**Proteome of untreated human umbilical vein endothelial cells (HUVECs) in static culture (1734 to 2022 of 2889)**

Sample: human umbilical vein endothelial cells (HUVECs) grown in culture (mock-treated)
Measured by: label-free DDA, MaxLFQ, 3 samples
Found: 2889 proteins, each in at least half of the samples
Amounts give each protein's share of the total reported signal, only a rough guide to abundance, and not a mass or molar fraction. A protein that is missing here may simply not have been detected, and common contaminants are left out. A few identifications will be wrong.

TTLL12 Tubulin--tyrosine ligase-like protein 12 [Q14166] | 45 ppm
DNAJC10 DnaJ homolog subfamily C member 10 [Q8IXB1] | 44 ppm
RIPOR1 Rho family-interacting cell polarization regulator 1 [Q6ZS17] | 44 ppm
PON2 Serum paraoxonase/arylesterase 2 [Q15165] | 44 ppm
XRN2 5'-3' exoribonuclease 2 [Q9H0D6] | 44 ppm
STK24 Serine/threonine-protein kinase 24 [Q9Y6E0] | 44 ppm
DPM1 Dolichol-phosphate mannosyltransferase subunit 1 [O60762] | 44 ppm
TNS3 Tensin-3 [Q68CZ2] | 44 ppm
GBF1 Golgi-specific brefeldin A-resistance guanine nucleotide exchange factor 1 [Q92538] | 44 ppm
FABP3 Fatty acid-binding protein, heart [P05413] | 44 ppm
BUD31 Protein BUD31 homolog [P41223] | 44 ppm
ATP5MG ATP synthase F(0) complex subunit g, mitochondrial [O75964] | 44 ppm
TNPO2 Transportin-2 [O14787] | 44 ppm
DHFR Dihydrofolate reductase [P00374] | 44 ppm
SQOR Sulfide:quinone oxidoreductase, mitochondrial [Q9Y6N5] | 43 ppm
MRPS23 Small ribosomal subunit protein mS23 [Q9Y3D9] | 43 ppm
PDP1 [Pyruvate dehydrogenase [acetyl-transferring]]-phosphatase 1, mitochondrial [Q9P0J1] | 43 ppm
WDR75 WD repeat-containing protein 75 [Q8IWA0] | 43 ppm
CAVIN2 Caveolae-associated protein 2 [O95810] | 43 ppm
QDPR Dihydropteridine reductase [P09417] | 43 ppm
SMNDC1 Survival of motor neuron-related-splicing factor 30 [O75940] | 43 ppm
AHCYL1/AHCYL2 S-adenosylhomocysteine hydrolase-like protein 1 [O43865] | 43 ppm
HMGN1 Non-histone chromosomal protein HMG-14 [P05114] | 43 ppm
COX17 Cytochrome c oxidase copper chaperone [Q14061] | 43 ppm
SORD Sorbitol dehydrogenase [Q00796] | 42 ppm
PTPN12 Tyrosine-protein phosphatase non-receptor type 12 [Q05209] | 42 ppm
LSM5 U6 snRNA-associated Sm-like protein LSm5 [Q9Y4Y9] | 42 ppm
PRMT5 Protein arginine N-methyltransferase 5 [O14744] | 42 ppm
HM13 Signal peptide peptidase [Q8TCT9] | 42 ppm
QKI KH domain-containing RNA-binding protein QKI [Q96PU8] | 42 ppm
ERBIN Erbin [Q96RT1] | 42 ppm
UQCRQ Cytochrome b-c1 complex subunit 8 [O14949] | 42 ppm
RAI14 Ankycorbin [Q9P0K7] | 42 ppm
SLC2A1 Solute carrier family 2, facilitated glucose transporter member 1 [P11166] | 42 ppm
SEC62 Translocation protein SEC62 [Q99442] | 42 ppm
DNAJB4 DnaJ homolog subfamily B member 4 [Q9UDY4] | 42 ppm
TRIP13 Pachytene checkpoint protein 2 homolog [Q15645] | 42 ppm
ATPAF1 ATP synthase mitochondrial F1 complex assembly factor 1 [Q5TC12] | 42 ppm
ABHD14B Putative protein-lysine deacylase ABHD14B [Q96IU4] | 42 ppm
NAPRT Nicotinate phosphoribosyltransferase [Q6XQN6] | 42 ppm
FDXR NADPH:adrenodoxin oxidoreductase, mitochondrial [P22570] | 41 ppm
LDLR Low-density lipoprotein receptor [P01130] | 41 ppm
CRKL Crk-like protein [P46109] | 41 ppm
EIF2B1 Translation initiation factor eIF2B subunit alpha [Q14232] | 41 ppm
NPC1 NPC intracellular cholesterol transporter 1 [O15118] | 41 ppm
NRBP1 Nuclear receptor-binding protein [Q9UHY1] | 41 ppm
DYNLT1 Dynein light chain Tctex-type 1 [P63172] | 41 ppm
SLC25A11 Mitochondrial 2-oxoglutarate/malate carrier protein [Q02978] | 41 ppm
ZRANB2 Zinc finger Ran-binding domain-containing protein 2 [O95218] | 41 ppm
DCTN4 Dynactin subunit 4 [Q9UJW0] | 41 ppm
POFUT2 GDP-fucose protein O-fucosyltransferase 2 [Q9Y2G5] | 41 ppm
SEC11A Signal peptidase complex catalytic subunit SEC11A [P67812] | 41 ppm
PURB Transcriptional regulator protein Pur-beta [Q96QR8] | 41 ppm
POLR2A DNA-directed RNA polymerase II subunit RPB1 [P24928] | 41 ppm
RRP9 U3 small nucleolar RNA-interacting protein 2 [O43818] | 41 ppm
SCAMP1 Secretory carrier-associated membrane protein 1 [O15126] | 40 ppm
PEF1 Peflin [Q9UBV8] | 40 ppm
NCAPG Condensin complex subunit 3 [Q9BPX3] | 40 ppm
BOP1 Ribosome biogenesis protein BOP1 [Q14137] | 40 ppm
CPOX Oxygen-dependent coproporphyrinogen-III oxidase, mitochondrial [P36551] | 40 ppm
RPIA Ribose-5-phosphate isomerase [P49247] | 40 ppm
GAR1 H/ACA ribonucleoprotein complex subunit 1 [Q9NY12] | 40 ppm
GALK1 Galactokinase [P51570] | 40 ppm
WBP11 WW domain-binding protein 11 [Q9Y2W2] | 40 ppm
CPSF7 Cleavage and polyadenylation specificity factor subunit 7 [Q8N684] | 40 ppm
SAR1B Small COPII coat GTPase SAR1B [Q9Y6B6] | 40 ppm
IPO11 Importin-11 [Q9UI26] | 40 ppm
BAG3 BAG family molecular chaperone regulator 3 [O95817] | 39 ppm
MRPL19 Large ribosomal subunit protein bL19m [P49406] | 39 ppm
MRPL44 Large ribosomal subunit protein mL44 [Q9H9J2] | 39 ppm
PDLIM5 PDZ and LIM domain protein 5 [Q96HC4] | 39 ppm
EXOSC4 Exosome complex component RRP41 [Q9NPD3] | 39 ppm
LEMD2 LEM domain-containing protein 2 [Q8NC56] | 39 ppm
SH3BGRL Adapter SH3BGRL [O75368] | 39 ppm
CISD2 CDGSH iron-sulfur domain-containing protein 2 [Q8N5K1] | 39 ppm
TRIM25 E3 ubiquitin/ISG15 ligase TRIM25 [Q14258] | 39 ppm
GSDME Gasdermin-E [O60443] | 39 ppm
PLBD2 Putative phospholipase B-like 2 [Q8NHP8] | 39 ppm
DDX47 Probable ATP-dependent RNA helicase DDX47 [Q9H0S4] | 39 ppm
MGLL Monoglyceride lipase [Q99685] | 39 ppm
DUT Deoxyuridine 5'-triphosphate nucleotidohydrolase, mitochondrial [P33316] | 38 ppm
GLYR1 Cytokine-like nuclear factor N-PAC [Q49A26] | 38 ppm
MIX23 Protein MIX23 [Q4VC31] | 38 ppm
ROCK2 Rho-associated protein kinase 2 [O75116] | 38 ppm
UQCRH Cytochrome b-c1 complex subunit 6, mitochondrial [P07919] | 38 ppm
MRPL37 Large ribosomal subunit protein mL37 [Q9BZE1] | 38 ppm
CHERP Calcium homeostasis endoplasmic reticulum protein [Q8IWX8] | 38 ppm
ZFR Zinc finger RNA-binding protein [Q96KR1] | 38 ppm
RAB5A Ras-related protein Rab-5A [P20339] | 38 ppm
SEPHS1 Selenide, water dikinase 1 [P49903] | 38 ppm
DAP3 Small ribosomal subunit protein mS29 [P51398] | 38 ppm
CAP2 Adenylyl cyclase-associated protein 2 [P40123] | 38 ppm
RHOG Rho-related GTP-binding protein RhoG [P84095] | 38 ppm
QNG1 Queuosine 5'-phosphate N-glycosylase/hydrolase [Q5T6V5] | 38 ppm
BYSL Bystin [Q13895] | 38 ppm
PGPEP1 Pyroglutamyl-peptidase 1 [Q9NXJ5] | 38 ppm
SPCS3 Signal peptidase complex subunit 3 [P61009] | 38 ppm
ARFIP1 Arfaptin-1 [P53367] | 38 ppm
NOL6 Nucleolar protein 6 [Q9H6R4] | 38 ppm
HSBP1 Heat shock factor-binding protein 1 [O75506] | 38 ppm
SEC24D Protein transport protein Sec24D [O94855] | 38 ppm
STXBP1 Syntaxin-binding protein 1 [P61764] | 38 ppm
YKT6 Synaptobrevin homolog YKT6 [O15498] | 38 ppm
POLD1 DNA polymerase delta catalytic subunit [P28340] | 38 ppm
NUDT2 Bis(5'-nucleosyl)-tetraphosphatase [asymmetrical] [P50583] | 38 ppm
RPS6KA3/RPS6KA2 Ribosomal protein S6 kinase alpha-3 [P51812] | 38 ppm
SPTLC1 Serine palmitoyltransferase 1 [O15269] | 37 ppm
ZNF326 DBIRD complex subunit ZNF326 [Q5BKZ1] | 37 ppm
UCHL5 Ubiquitin carboxyl-terminal hydrolase isozyme L5 [Q9Y5K5] | 37 ppm
FKBP9 Peptidyl-prolyl cis-trans isomerase FKBP9 [O95302] | 37 ppm
OSTC Oligosaccharyltransferase complex subunit OSTC [Q9NRP0] | 37 ppm
NOL3 Nucleolar protein 3 [O60936] | 37 ppm
SCYL2 SCY1-like protein 2 [Q6P3W7] | 37 ppm
ATG7 Ubiquitin-like modifier-activating enzyme ATG7 [O95352] | 37 ppm
KANK2 KN motif and ankyrin repeat domain-containing protein 2 [Q63ZY3] | 37 ppm
CYB5A Cytochrome b5 [P00167] | 37 ppm
PPFIBP1 Liprin-beta-1 [Q86W92] | 37 ppm
AGK Acylglycerol kinase, mitochondrial [Q53H12] | 37 ppm
RRS1 Ribosome biogenesis regulatory protein homolog [Q15050] | 37 ppm
NOL11 Nucleolar protein 11 [Q9H8H0] | 37 ppm
EBP 3-beta-hydroxysteroid-Delta(8),Delta(7)-isomerase [Q15125] | 37 ppm
TOMM22 Mitochondrial import receptor subunit TOM22 homolog [Q9NS69] | 37 ppm
RAB3GAP1 Rab3 GTPase-activating protein catalytic subunit [Q15042] | 37 ppm
SUN1 SUN domain-containing protein 1 [O94901] | 37 ppm
CCDC124 Coiled-coil domain-containing protein 124 [Q96CT7] | 37 ppm
AKAP8L A-kinase anchor protein 8-like [Q9ULX6] | 37 ppm
THUMPD1 THUMP domain-containing protein 1 [Q9NXG2] | 37 ppm
VPS4B Vacuolar protein sorting-associated protein 4B [O75351] | 37 ppm
DDX50 ATP-dependent RNA helicase DDX50 [Q9BQ39] | 36 ppm
ZPR1 Zinc finger protein ZPR1 [O75312] | 36 ppm
TIMM8A Mitochondrial import inner membrane translocase subunit Tim8 A [O60220] | 36 ppm
ATP6V0D1 V-type proton ATPase subunit d 1 [P61421] | 36 ppm
CMSS1 Protein CMSS1 [Q9BQ75] | 36 ppm
RRAGC/RRAGD Ras-related GTP-binding protein C [Q9HB90] | 36 ppm
TACO1 Translational activator of cytochrome c oxidase 1 [Q9BSH4] | 36 ppm
MRPL13 Large ribosomal subunit protein uL13m [Q9BYD1] | 36 ppm
PHIP PH-interacting protein [Q8WWQ0] | 36 ppm
SAFB2 Scaffold attachment factor B2 [Q14151] | 36 ppm
TOMM20 Mitochondrial import receptor subunit TOM20 homolog [Q15388] | 36 ppm
HSDL2 Hydroxysteroid dehydrogenase-like protein 2 [Q6YN16] | 36 ppm
IMPA1 Inositol monophosphatase 1 [P29218] | 36 ppm
NUP214 Nuclear pore complex protein Nup214 [P35658] | 36 ppm
TRMT11 tRNA (guanine(10)-N(2))-methyltransferase TRMT11 [Q7Z4G4] | 36 ppm
NUP210 Nuclear pore membrane glycoprotein 210 [Q8TEM1] | 36 ppm
USP4 Ubiquitin carboxyl-terminal hydrolase 4 [Q13107] | 36 ppm
TUBG2/TUBG1 Tubulin gamma-2 chain [Q9NRH3] | 36 ppm
MELTF Melanotransferrin [P08582] | 35 ppm
SNX8 Sorting nexin-8 [Q9Y5X2] | 35 ppm
OSBPL8 Oxysterol-binding protein-related protein 8 [Q9BZF1] | 35 ppm
CCN1 CCN family member 1 [O00622] | 35 ppm
KLC2 Kinesin light chain 2 [Q9H0B6] | 35 ppm
FAM114A2 Protein FAM114A2 [Q9NRY5] | 35 ppm
LZIC Protein LZIC [Q8WZA0] | 35 ppm
MRPL17 Large ribosomal subunit protein bL17m [Q9NRX2] | 35 ppm
TSPO Translocator protein [P30536] | 35 ppm
SACM1L Phosphatidylinositol-3-phosphatase SAC1 [Q9NTJ5] | 35 ppm
OCIAD1 OCIA domain-containing protein 1 [Q9NX40] | 35 ppm
ZW10 Centromere/kinetochore protein zw10 homolog [O43264] | 35 ppm
PDLIM4 PDZ and LIM domain protein 4 [P50479] | 35 ppm
MAGT1 Dolichyl-diphosphooligosaccharide--protein glycosyltransferase subunit MAGT1 [Q9H0U3] | 35 ppm
DNAJC19 Mitochondrial import inner membrane translocase subunit TIM14 [Q96DA6] | 35 ppm
TMCO1 Calcium load-activated calcium channel [Q9UM00] | 35 ppm
KGD4 Alpha-ketoglutarate dehydrogenase component 4 [P82909] | 35 ppm
ECI2 Enoyl-CoA delta isomerase 2 [O75521] | 35 ppm
SCRN2 Secernin-2 [Q96FV2] | 35 ppm
EXOSC5 Exosome complex component RRP46 [Q9NQT4] | 35 ppm
UTP14A U3 small nucleolar RNA-associated protein 14 homolog A [Q9BVJ6] | 35 ppm
MEMO1 Protein MEMO1 [Q9Y316] | 35 ppm
TUBB2A/TUBB2B Tubulin beta-2A chain [Q13885] | 35 ppm
NUBP2 Cytosolic Fe-S cluster assembly factor NUBP2 [Q9Y5Y2] | 35 ppm
SNRPB2 U2 small nuclear ribonucleoprotein B'' [P08579] | 34 ppm, found in 2 of 3
HAGH Hydroxyacylglutathione hydrolase, mitochondrial [Q16775] | 34 ppm
NUCKS1 Nuclear ubiquitous casein and cyclin-dependent kinase substrate 1 [Q9H1E3] | 34 ppm, found in 2 of 3
NT5C2 Cytosolic purine 5'-nucleotidase [P49902] | 34 ppm
CRYZ Quinone oxidoreductase [Q08257] | 34 ppm
WDR3 WD repeat-containing protein 3 [Q9UNX4] | 34 ppm
SLC25A4 ADP/ATP translocase 1 [P12235] | 34 ppm, found in 2 of 3
COMMD1 COMM domain-containing protein 1 [Q8N668] | 34 ppm
SART1 U4/U6.U5 tri-snRNP-associated protein 1 [O43290] | 34 ppm
NCBP1 Nuclear cap-binding protein subunit 1 [Q09161] | 34 ppm
BAZ1B Tyrosine-protein kinase BAZ1B [Q9UIG0] | 34 ppm
UTP4 U3 small nucleolar RNA-associated protein 4 homolog [Q969X6] | 34 ppm
MAP1LC3B/MAP1LC3B2 Microtubule-associated protein 1 light chain 3 beta [Q9GZQ8] | 34 ppm
SNAP23 Synaptosomal-associated protein 23 [O00161] | 34 ppm
HMGN2 Non-histone chromosomal protein HMG-17 [P05204] | 34 ppm
ZNF622 Cytoplasmic 60S subunit biogenesis factor ZNF622 [Q969S3] | 34 ppm
PRKAA1 5'-AMP-activated protein kinase catalytic subunit alpha-1 [Q13131] | 34 ppm
EIF1B Eukaryotic translation initiation factor 1b [O60739] | 34 ppm
LNPEP Leucyl-cystinyl aminopeptidase [Q9UIQ6] | 34 ppm
GTF3C4 General transcription factor 3C polypeptide 4 [Q9UKN8] | 34 ppm
HSPBP1 Hsp70-binding protein 1 [Q9NZL4] | 34 ppm
PPP1R8 Nuclear inhibitor of protein phosphatase 1 [Q12972] | 34 ppm
CHID1 Chitinase domain-containing protein 1 [Q9BWS9] | 34 ppm
MRPS25 Small ribosomal subunit protein mS25 [P82663] | 34 ppm
H1-1 Histone H1.1 [Q02539] | 34 ppm
ATXN10 Ataxin-10 [Q9UBB4] | 34 ppm
ALDH3A2 Aldehyde dehydrogenase family 3 member A2 [P51648] | 34 ppm
NDUFA4 Cytochrome c oxidase subunit NDUFA4 [O00483] | 33 ppm, found in 2 of 3
STAT6 Signal transducer and activator of transcription 6 [P42226] | 33 ppm
PPP2R5D Serine/threonine-protein phosphatase 2A 56 kDa regulatory subunit delta isoform [Q14738] | 33 ppm
AGFG1 Arf-GAP domain and FG repeat-containing protein 1 [P52594] | 33 ppm
TMA7B/TMA7 Translation machinery-associated protein 7B [A0A024R1R8] | 33 ppm
RER1 Protein RER1 [O15258] | 33 ppm
ADPRS ADP-ribosylhydrolase ARH3 [Q9NX46] | 33 ppm
ZCCHC8 Zinc finger CCHC domain-containing protein 8 [Q6NZY4] | 33 ppm
EXOC4 Exocyst complex component 4 [Q96A65] | 33 ppm
DNASE2 Deoxyribonuclease-2-alpha [O00115] | 33 ppm
SCFD1 Sec1 family domain-containing protein 1 [Q8WVM8] | 33 ppm
MOV10 Helicase MOV-10 [Q9HCE1] | 33 ppm
PIP4K2C Phosphatidylinositol 5-phosphate 4-kinase type-2 gamma [Q8TBX8] | 33 ppm
NUDT9 ADP-ribose pyrophosphatase, mitochondrial [Q9BW91] | 33 ppm
PUDP Pseudouridine-5'-phosphatase [Q08623] | 33 ppm
IK Protein Red [Q13123] | 33 ppm
TLN2 Talin-2 [Q9Y4G6] | 33 ppm
DDX54 ATP-dependent RNA helicase DDX54 [Q8TDD1] | 33 ppm
MVK Mevalonate kinase [Q03426] | 33 ppm
NUCB1 Nucleobindin-1 [Q02818] | 33 ppm
UHRF1 E3 ubiquitin-protein ligase UHRF1 [Q96T88] | 33 ppm
SNTB2 Beta-2-syntrophin [Q13425] | 33 ppm
EML4 Echinoderm microtubule-associated protein-like 4 [Q9HC35] | 33 ppm
ACACA Acetyl-CoA carboxylase 1 [Q13085] | 32 ppm
ISG15 Ubiquitin-like protein ISG15 [P05161] | 32 ppm
CNRIP1 CB1 cannabinoid receptor-interacting protein 1 [Q96F85] | 32 ppm
EXOC1 Exocyst complex component 1 [Q9NV70] | 32 ppm
CHMP1A Charged multivesicular body protein 1a [Q9HD42] | 32 ppm
HSPA13 Heat shock 70 kDa protein 13 [P48723] | 32 ppm
NDUFS4 NADH dehydrogenase [ubiquinone] iron-sulfur protein 4, mitochondrial [O43181] | 32 ppm
WDR82 WD repeat-containing protein 82 [Q6UXN9] | 32 ppm
PANK4 4'-phosphopantetheine phosphatase [Q9NVE7] | 32 ppm
LACTB2 Endoribonuclease LACTB2 [Q53H82] | 32 ppm
FTL Ferritin light chain [P02792] | 32 ppm, found in 2 of 3
EXOSC9 Exosome complex component RRP45 [Q06265] | 32 ppm
MRPL23 Large ribosomal subunit protein uL23m [Q16540] | 32 ppm
MRPL24 Large ribosomal subunit protein uL24m [Q96A35] | 32 ppm
PPP5C Serine/threonine-protein phosphatase 5 [P53041] | 32 ppm
YTHDF2 YTH domain-containing family protein 2 [Q9Y5A9] | 32 ppm
MCCC1 Methylcrotonoyl-CoA carboxylase subunit alpha, mitochondrial [Q96RQ3] | 32 ppm
ERLIN2 Erlin-2 [O94905] | 31 ppm
GMPPB Mannose-1-phosphate guanylyltransferase catalytic subunit beta [Q9Y5P6] | 31 ppm
NFIC Nuclear factor 1 C-type [P08651] | 31 ppm
ILVBL 2-hydroxyacyl-CoA lyase 2 [A1L0T0] | 31 ppm
ADRM1 Proteasomal ubiquitin receptor ADRM1 [Q16186] | 31 ppm
PRP4K Serine/threonine-protein kinase PRP4 homolog [Q13523] | 31 ppm
ACYP2 Acylphosphatase-2 [P14621] | 31 ppm
CLASP1 CLIP-associating protein 1 [Q7Z460] | 31 ppm
CHMP5 Charged multivesicular body protein 5 [Q9NZZ3] | 31 ppm
DNAJC11 DnaJ homolog subfamily C member 11 [Q9NVH1] | 31 ppm
MTX1 Metaxin-1 [Q13505] | 31 ppm
PACSIN2 Protein kinase C and casein kinase substrate in neurons protein 2 [Q9UNF0] | 31 ppm
ARHGAP18 Rho GTPase-activating protein 18 [Q8N392] | 31 ppm
TAF15 TATA-binding protein-associated factor 2N [Q92804] | 31 ppm
NUP58 Nucleoporin p58/p45 [Q9BVL2] | 31 ppm
HDAC1 Histone deacetylase 1 [Q13547] | 31 ppm
RAD21/RAD21L1 Double-strand-break repair protein rad21 homolog [O60216] | 31 ppm
RRP1 Ribosomal RNA processing protein 1 homolog A [P56182] | 31 ppm
RAPH1 Ras-associated and pleckstrin homology domains-containing protein 1 [Q70E73] | 31 ppm
CYB5R2 NADH-cytochrome b5 reductase 2 [Q6BCY4] | 31 ppm
DCTN5 Dynactin subunit 5 [Q9BTE1] | 30 ppm
FKBP14 Peptidyl-prolyl cis-trans isomerase FKBP14 [Q9NWM8] | 30 ppm
HINT2 Adenosine 5'-monophosphoramidase HINT2 [Q9BX68] | 30 ppm
NXF1 Nuclear RNA export factor 1 [Q9UBU9] | 30 ppm
TSFM Elongation factor Ts, mitochondrial [P43897] | 30 ppm
LARP4 La-related protein 4 [Q71RC2] | 30 ppm
RAB35 Ras-related protein Rab-35 [Q15286] | 30 ppm
YTHDF3 YTH domain-containing family protein 3 [Q7Z739] | 30 ppm
EMC2 ER membrane protein complex subunit 2 [Q15006] | 30 ppm
HMBS Porphobilinogen deaminase [P08397] | 30 ppm
PKN1 Serine/threonine-protein kinase N1 [Q16512] | 30 ppm
AP2S1 AP-2 complex subunit sigma [P53680] | 30 ppm
SLC25A22 Mitochondrial glutamate carrier 1 [Q9H936] | 30 ppm
LYPLA2 Acyl-protein thioesterase 2 [O95372] | 30 ppm
FN3KRP Ketosamine-3-kinase [Q9HA64] | 30 ppm
GOLPH3L Golgi phosphoprotein 3-like [Q9H4A5] | 30 ppm
RRP15 RRP15-like protein [Q9Y3B9] | 30 ppm
CD2AP CD2-associated protein [Q9Y5K6] | 30 ppm
MAP7D1 MAP7 domain-containing protein 1 [Q3KQU3] | 30 ppm
PAK4 Serine/threonine-protein kinase PAK 4 [O96013] | 30 ppm, found in 2 of 3
SEC61B Protein transport protein Sec61 subunit beta [P60468] | 30 ppm, found in 2 of 3
TAX1BP3 Tax1-binding protein 3 [O14907] | 29 ppm
SUPT5H Transcription elongation factor SPT5 [O00267] | 29 ppm
DCUN1D5 DCN1-like protein 5 [Q9BTE7] | 29 ppm
IWS1 Protein IWS1 homolog [Q96ST2] | 29 ppm
DEGS1 Sphingolipid delta(4)-desaturase DES1 [O15121] | 29 ppm
AP1G1 AP-1 complex subunit gamma-1 [O43747] | 29 ppm
CSTF3 Cleavage stimulation factor subunit 3 [Q12996] | 29 ppm
HK2 Hexokinase-2 [P52789] | 29 ppm
XIRP2 Xin actin-binding repeat-containing protein 2 [A4UGR9] | 29 ppm
AHCTF1 Protein ELYS [Q8WYP5] | 29 ppm
ELP1 Elongator complex protein 1 [O95163] | 29 ppm